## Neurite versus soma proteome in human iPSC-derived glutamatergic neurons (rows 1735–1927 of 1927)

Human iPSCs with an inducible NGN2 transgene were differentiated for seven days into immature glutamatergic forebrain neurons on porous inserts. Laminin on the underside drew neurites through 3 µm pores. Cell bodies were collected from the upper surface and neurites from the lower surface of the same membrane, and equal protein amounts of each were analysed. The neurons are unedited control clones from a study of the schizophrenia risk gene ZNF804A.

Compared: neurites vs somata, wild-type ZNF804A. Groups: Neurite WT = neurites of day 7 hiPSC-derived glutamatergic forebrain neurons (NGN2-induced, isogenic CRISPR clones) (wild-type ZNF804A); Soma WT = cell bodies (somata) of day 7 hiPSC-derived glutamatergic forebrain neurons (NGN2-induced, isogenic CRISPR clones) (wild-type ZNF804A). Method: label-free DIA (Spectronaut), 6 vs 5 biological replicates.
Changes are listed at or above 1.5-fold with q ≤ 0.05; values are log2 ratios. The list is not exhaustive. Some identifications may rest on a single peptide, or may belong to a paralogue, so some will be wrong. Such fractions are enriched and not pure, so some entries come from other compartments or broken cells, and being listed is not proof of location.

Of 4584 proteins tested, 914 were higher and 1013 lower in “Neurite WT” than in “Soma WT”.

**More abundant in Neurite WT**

| gene name | name | log2 ratio | consistent replicates |
| --- | --- | --- | --- |
| HERC1 | Probable E3 ubiquitin-protein ligase HERC1 | +0.6 | 6/6 |
| VAC14 | Protein VAC14 homolog | +0.6 | 6/6 |
| KCNB2 | Potassium voltage-gated channel subfamily B member 2 | +0.6 | 6/6 |
| PTGR2 | Prostaglandin reductase 2 | +0.6 | 6/6 |
| ATXN10 | Ataxin-10 | +0.6 | 6/6 |
| NAV1 | Neuron navigator 1 | +0.6 | 6/6 |
| GYS1 | Glycogen [starch] synthase, muscle | +0.6 | 6/6 |
| RAP2A | Ras-related protein Rap-2a | +0.6 | 6/6 |
| TIGAR | Fructose-2,6-bisphosphatase TIGAR | +0.6 | 6/6 |
| SGTB | Small glutamine-rich tetratricopeptide repeat-containing protein beta | +0.6 | 6/6 |
| CTNND1 | Catenin delta-1 | +0.6 | 6/6 |
| SCAMP3 | Secretory carrier-associated membrane protein 3 | +0.6 | 6/6 |
| ATP6V1A | V-type proton ATPase catalytic subunit A | +0.6 | 6/6 |
| USP9X | Ubiquitin carboxyl-terminal hydrolase 9X | +0.6 | 6/6 |
| CDH2 | Cadherin-2 | +0.6 | 6/6 |
| EEF1A1 | Elongation factor 1-alpha 1 | +0.6 | 6/6 |
| CTNNA1 | Catenin alpha-1 | +0.6 | 6/6 |
| MDH1 | Malate dehydrogenase, cytoplasmic | +0.6 | 6/6 |
| MAP4K4 | Mitogen-activated protein kinase kinase kinase kinase 4 | +0.6 | 6/6 |
| PGM1 | Phosphoglucomutase-1 | +0.6 | 6/6 |
| ASS1 | Argininosuccinate synthase | +0.6 | 6/6 |
| PRPSAP2 | Phosphoribosyl pyrophosphate synthase-associated protein 2 | +0.6 | 6/6 |
| ATP1B1 | Sodium/potassium-transporting ATPase subunit beta-1 | +0.6 | 6/6 |
| GIT1 | ARF GTPase-activating protein GIT1 | +0.6 | 5/6 |
| IDH1 | Isocitrate dehydrogenase [NADP] cytoplasmic | +0.6 | 6/6 |
| CRKL | Crk-like protein | +0.6 | 6/6 |
| SRGAP1 | SLIT-ROBO Rho GTPase-activating protein 1 | +0.6 | 5/6 |
| RDX | Radixin | +0.6 | 6/6 |
| WDR13 | WD repeat-containing protein 13 | +0.6 | 6/6 |
| PGD | 6-phosphogluconate dehydrogenase, decarboxylating | +0.6 | 6/6 |
| DNAJB6 | DnaJ homolog subfamily B member 6 | +0.6 | 6/6 |
| UBFD1 | Ubiquitin domain-containing protein UBFD1 | +0.6 | 6/6 |
| SMPD3 | Sphingomyelin phosphodiesterase 3 | +0.6 | 6/6 |
| MON2 | Protein MON2 homolog | +0.6 | 6/6 |
| CNN3 | Calponin-3 | +0.6 | 6/6 |
| PFDN2 | Prefoldin subunit 2 | +0.6 | 6/6 |
| PDAP1 | 28 kDa heat- and acid-stable phosphoprotein | +0.6 | 6/6 |
| NAP1L1 | Nucleosome assembly protein 1-like 1 | +0.6 | 6/6 |
| OGA | Protein O-GlcNAcase | +0.6 | 6/6 |
| HSPH1 | Heat shock protein 105 kDa | +0.6 | 6/6 |
| SLC1A2 | Amino acid transporter | +0.6 | 6/6 |
| ROGDI | Protein rogdi homolog | +0.6 | 6/6 |

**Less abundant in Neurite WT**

| symbol | description | log2 ratio | consistent replicates |
| --- | --- | --- | --- |
| CTBP2 | C-terminal-binding protein 2 | -0.8 | 5/6 |
| TBRG4 | FAST kinase domain-containing protein 4 | -0.8 | 6/6 |
| GALNT16 | Polypeptide N-acetylgalactosaminyltransferase 16 | -0.8 | 6/6 |
| GSTZ1 | Maleylacetoacetate isomerase | -0.8 | 6/6 |
| PDHB | Pyruvate dehydrogenase E1 component subunit beta, mitochondrial | -0.8 | 6/6 |
| TLE1 | Transducin-like enhancer protein 1 | -0.8 | 6/6 |
| RPN1 | Dolichyl-diphosphooligosaccharide--protein glycosyltransferase subunit 1 | -0.8 | 6/6 |
| RCC2 | Protein RCC2 | -0.8 | 6/6 |
| DHX30 | ATP-dependent RNA helicase DHX30 | -0.8 | 6/6 |
| SAMM50 | Sorting and assembly machinery component 50 homolog | -0.8 | 6/6 |
| TAF15 | TATA-binding protein-associated factor 2N | -0.8 | 6/6 |
| GLG1 | Golgi apparatus protein 1 | -0.8 | 6/6 |
| TSFM | Elongation factor Ts, mitochondrial | -0.8 | 6/6 |
| POLDIP2 | Polymerase delta-interacting protein 2 | -0.8 | 6/6 |
| FRG1 | Protein FRG1 | -0.8 | 6/6 |
| PDIA4 | Protein disulfide-isomerase A4 | -0.8 | 6/6 |
| CBX1 | Chromobox protein homolog 1 | -0.8 | 6/6 |
| SGSH | N-sulphoglucosamine sulphohydrolase | -0.8 | 5/5 |
| ACADVL | Very long-chain specific acyl-CoA dehydrogenase, mitochondrial | -0.8 | 6/6 |
| GRPEL1 | GrpE protein homolog 1, mitochondrial | -0.7 | 6/6 |
| RPN2 | Dolichyl-diphosphooligosaccharide--protein glycosyltransferase subunit 2 | -0.7 | 6/6 |
| MTX1 | Metaxin-1 | -0.7 | 6/6 |
| RPS20 | Small ribosomal subunit protein uS10 | -0.7 | 6/6 |
| PPIB | Peptidyl-prolyl cis-trans isomerase B | -0.7 | 6/6 |
| PABPN1 | Polyadenylate-binding protein 2 | -0.7 | 6/6 |
| PDIA6 | Protein disulfide-isomerase A6 | -0.7 | 6/6 |
| HSPA5 | Endoplasmic reticulum chaperone BiP | -0.7 | 6/6 |
| SET | Protein SET | -0.7 | 6/6 |
| GOT2 | Aspartate aminotransferase, mitochondrial | -0.7 | 6/6 |
| SUMO3/SUMO2/SUMO4 | Small ubiquitin-related modifier 3 | -0.7 | 6/6 |
| PROS1 | Vitamin K-dependent protein S | -0.7 | 6/6 |
| MRPL18 | Large ribosomal subunit protein uL18m | -0.7 | 6/6 |
| AUH | Methylglutaconyl-CoA hydratase, mitochondrial | -0.7 | 6/6 |
| MEX3D | RNA-binding protein MEX3D | -0.7 | 6/6 |
| MTHFD2 | Bifunctional methylenetetrahydrofolate dehydrogenase/cyclohydrolase, mitochondrial | -0.7 | 6/6 |
| ARMCX3 | Armadillo repeat-containing X-linked protein 3 | -0.7 | 6/6 |
| COL6A1 | Collagen alpha-1(VI) chain | -0.7 | 6/6 |
| ALDH6A1 | Methylmalonate-semialdehyde/malonate-semialdehyde dehydrogenase [acylating], mitochondrial | -0.7 | 6/6 |
| EEF1B2 | Elongation factor 1-beta | -0.7 | 6/6 |
| MAN2A1 | Alpha-mannosidase 2 | -0.7 | 6/6 |
| ACOT13 | Acyl-coenzyme A thioesterase 13 | -0.7 | 6/6 |
| MRPS22 | Small ribosomal subunit protein mS22 | -0.7 | 6/6 |
| P3H1 | Prolyl 3-hydroxylase 1 | -0.7 | 6/6 |
| PRRC2B | Protein PRRC2B | -0.7 | 6/6 |
| ENTPD6 | Ectonucleoside triphosphate diphosphohydrolase 6 | -0.7 | 6/6 |
| XRCC4 | DNA repair protein XRCC4 | -0.7 | 6/6 |
| SPATS2 | Spermatogenesis-associated serine-rich protein 2 | -0.7 | 6/6 |
| IGF2BP3 | Insulin-like growth factor 2 mRNA-binding protein 3 | -0.7 | 6/6 |
| SCARB2 | Lysosome membrane protein 2 | -0.7 | 6/6 |
| GMPS | GMP synthase [glutamine-hydrolyzing] | -0.7 | 6/6 |
| GFM1 | Elongation factor G, mitochondrial | -0.7 | 6/6 |
| MRPL19 | Large ribosomal subunit protein bL19m | -0.7 | 6/6 |
| POLR2E | DNA-directed RNA polymerases I, II, and III subunit RPABC1 | -0.7 | 6/6 |
| SEC11A | Signal peptidase complex catalytic subunit SEC11A | -0.7 | 6/6 |
| MORC2 | ATPase MORC2 | -0.7 | 6/6 |
| G3BP2 | Ras GTPase-activating protein-binding protein 2 | -0.7 | 6/6 |
| ALDH18A1 | Delta-1-pyrroline-5-carboxylate synthase | -0.7 | 6/6 |
| XRCC5 | X-ray repair cross-complementing protein 5 | -0.7 | 6/6 |
| PPP2R3A | Serine/threonine-protein phosphatase 2A regulatory subunit B'' subunit alpha | -0.7 | 5/6 |
| HSPA9 | Stress-70 protein, mitochondrial | -0.7 | 6/6 |
| TIMM44 | Mitochondrial import inner membrane translocase subunit TIM44 | -0.7 | 6/6 |
| HNRNPA1 | Heterogeneous nuclear ribonucleoprotein A1 | -0.7 | 6/6 |
| MRRF | Ribosome-recycling factor, mitochondrial | -0.7 | 6/6 |
| TFIP11 | Tuftelin-interacting protein 11 | -0.7 | 6/6 |
| DDOST | Dolichyl-diphosphooligosaccharide--protein glycosyltransferase 48 kDa subunit | -0.7 | 6/6 |
| AIFM1 | Apoptosis-inducing factor 1, mitochondrial | -0.7 | 6/6 |
| SLC25A22 | Mitochondrial glutamate carrier 1 | -0.7 | 6/6 |
| SLC25A24 | Mitochondrial adenyl nucleotide antiporter SLC25A24 | -0.7 | 6/6 |
| SEC11C | Signal peptidase complex catalytic subunit SEC11C | -0.7 | 6/6 |
| RPL22 | Large ribosomal subunit protein eL22 | -0.7 | 5/6 |
| LBR | Delta(14)-sterol reductase LBR | -0.7 | 6/6 |
| ACAT1 | Acetyl-CoA acetyltransferase, mitochondrial | -0.7 | 6/6 |
| NFYC | Nuclear transcription factor Y subunit gamma | -0.7 | 6/6 |
| TRIM28 | Transcription intermediary factor 1-beta | -0.7 | 6/6 |
| MRPS27 | Small ribosomal subunit protein mS27 | -0.7 | 6/6 |
| B4DLN1 | cDNA FLJ60124, highly similar to Mitochondrial dicarboxylate carrier | -0.7 | 6/6 |
| FH | Fumarate hydratase, mitochondrial | -0.7 | 6/6 |
| ASAH1 | Acid ceramidase | -0.7 | 6/6 |
| HNRNPA3 | Heterogeneous nuclear ribonucleoprotein A3 | -0.7 | 6/6 |
| DCAKD | Dephospho-CoA kinase domain-containing protein | -0.7 | 5/6 |
| PRPF3 | U4/U6 small nuclear ribonucleoprotein Prp3 | -0.7 | 6/6 |
| PRKCSH | Glucosidase 2 subunit beta | -0.7 | 6/6 |
| NIPSNAP2 | Protein NipSnap homolog 2 | -0.7 | 6/6 |
| PUM1 | Pumilio homolog 1 | -0.7 | 6/6 |
| MRPS17 | Small ribosomal subunit protein uS17m | -0.7 | 6/6 |
| GRSF1 | G-rich sequence factor 1 | -0.7 | 5/6 |
| PDP1 | [Pyruvate dehydrogenase [acetyl-transferring]]-phosphatase 1, mitochondrial | -0.7 | 6/6 |
| EMC3 | ER membrane protein complex subunit 3 | -0.7 | 6/6 |
| IGF2R | Cation-independent mannose-6-phosphate receptor | -0.7 | 6/6 |
| MARS1 | Methionine--tRNA ligase, cytoplasmic | -0.7 | 6/6 |
| OCIAD1 | OCIA domain-containing protein 1 | -0.7 | 6/6 |
| ERLEC1 | Endoplasmic reticulum lectin 1 | -0.7 | 6/6 |
| SUCLA2 | Succinate--CoA ligase [ADP-forming] subunit beta, mitochondrial | -0.7 | 6/6 |
| SUMO1P1/SUMO1 | Small ubiquitin-related modifier 5 | -0.7 | 6/6 |
| RRBP1 | Ribosome-binding protein 1 | -0.7 | 5/6 |
| UBXN7 | UBX domain-containing protein 7 | -0.7 | 6/6 |
| HADHB | Trifunctional enzyme subunit beta, mitochondrial | -0.7 | 6/6 |
| ACOT1 | Acyl-coenzyme A thioesterase 1 | -0.7 | 5/6 |
| TMEM63B | CSC1-like protein 2 | -0.7 | 6/6 |
| SF3B4 | Splicing factor 3B subunit 4 | -0.7 | 6/6 |
| ACADSB | Short/branched chain specific acyl-CoA dehydrogenase, mitochondrial | -0.6 | 6/6 |
| PDK1 | [Pyruvate dehydrogenase (acetyl-transferring)] kinase isozyme 1, mitochondrial | -0.6 | 5/6 |
| GLUD1 | Glutamate dehydrogenase 1, mitochondrial | -0.6 | 6/6 |
| DIS3 | Exosome complex exonuclease RRP44 | -0.6 | 6/6 |
| CNPY3 | Protein canopy homolog 3 | -0.6 | 6/6 |
| ARL8B | ADP-ribosylation factor-like protein 8B | -0.6 | 6/6 |
| CLPX | ATP-dependent clpX-like chaperone, mitochondrial | -0.6 | 6/6 |
| ETFA | Electron transfer flavoprotein subunit alpha, mitochondrial | -0.6 | 6/6 |
| MRPL45 | Large ribosomal subunit protein mL45 | -0.6 | 6/6 |
| IMMT | MICOS complex subunit MIC60 | -0.6 | 6/6 |
| HNRNPF | Heterogeneous nuclear ribonucleoprotein F | -0.6 | 6/6 |
| ALDH1B1 | Aldehyde dehydrogenase X, mitochondrial | -0.6 | 6/6 |
| PPOX | Protoporphyrinogen oxidase | -0.6 | 6/6 |
| PDS5A | Sister chromatid cohesion protein PDS5 homolog A | -0.6 | 6/6 |
| CALU | Calumenin | -0.6 | 6/6 |
| ELAC2 | Zinc phosphodiesterase ELAC protein 2 | -0.6 | 6/6 |
| SRP9 | Signal recognition particle 9 kDa protein | -0.6 | 6/6 |
| PMPCB | Mitochondrial-processing peptidase subunit beta | -0.6 | 6/6 |
| ALDH2 | Aldehyde dehydrogenase, mitochondrial | -0.6 | 6/6 |
| DARS2 | Aspartate--tRNA ligase, mitochondrial | -0.6 | 5/6 |
| NUFIP2 | FMR1-interacting protein NUFIP2 | -0.6 | 6/6 |
| SND1 | Staphylococcal nuclease domain-containing protein 1 | -0.6 | 6/6 |
| SERPINH1 | Serpin H1 | -0.6 | 6/6 |
| ARMCX1 | Armadillo repeat-containing X-linked protein 1 | -0.6 | 6/6 |
| NASP | Nuclear autoantigenic sperm protein | -0.6 | 5/6 |
| DDX6 | Probable ATP-dependent RNA helicase DDX6 | -0.6 | 6/6 |
| CHCHD3 | MICOS complex subunit MIC19 | -0.6 | 6/6 |
| GTF2F2 | General transcription factor IIF subunit 2 | -0.6 | 6/6 |
| FOXRED1 | FAD-dependent oxidoreductase domain-containing protein 1 | -0.6 | 6/6 |
| FXR1 | RNA-binding protein FXR1 | -0.6 | 6/6 |
| NDUFA9 | NADH dehydrogenase [ubiquinone] 1 alpha subcomplex subunit 9, mitochondrial | -0.6 | 6/6 |
| IVD | Isovaleryl-CoA dehydrogenase, mitochondrial | -0.6 | 6/6 |
| TOMM40 | Mitochondrial import receptor subunit TOM40 homolog | -0.6 | 6/6 |
| LMAN1 | Protein ERGIC-53 | -0.6 | 6/6 |
| FKBP8 | Peptidyl-prolyl cis-trans isomerase FKBP8 | -0.6 | 6/6 |
| CNPY2 | Protein canopy homolog 2 | -0.6 | 6/6 |
| IDH3B | Isocitrate dehydrogenase [NAD] subunit beta, mitochondrial | -0.6 | 6/6 |
| FARSB | Phenylalanine--tRNA ligase beta subunit | -0.6 | 6/6 |
| RTCB | RNA-splicing ligase RtcB homolog | -0.6 | 6/6 |
| TRA2B | Transformer-2 protein homolog beta | -0.6 | 6/6 |
| YTHDF3 | YTH domain-containing family protein 3 | -0.6 | 6/6 |
| KARS1 | Lysine--tRNA ligase | -0.6 | 6/6 |
| PPT1 | Palmitoyl-protein thioesterase 1 | -0.6 | 6/6 |
| MRPL4 | Large ribosomal subunit protein uL4m | -0.6 | 6/6 |
| USP10 | Ubiquitin carboxyl-terminal hydrolase 10 | -0.6 | 5/6 |
| PABPC1 | Polyadenylate-binding protein 1 | -0.6 | 6/6 |
| PTCD3 | Small ribosomal subunit protein mS39 | -0.6 | 6/6 |
| HADHA | Trifunctional enzyme subunit alpha, mitochondrial | -0.6 | 6/6 |
| SHMT2 | Serine hydroxymethyltransferase, mitochondrial | -0.6 | 6/6 |
| PPIH | Peptidyl-prolyl cis-trans isomerase H | -0.6 | 5/6 |
| CAPRIN1 | Caprin-1 | -0.6 | 6/6 |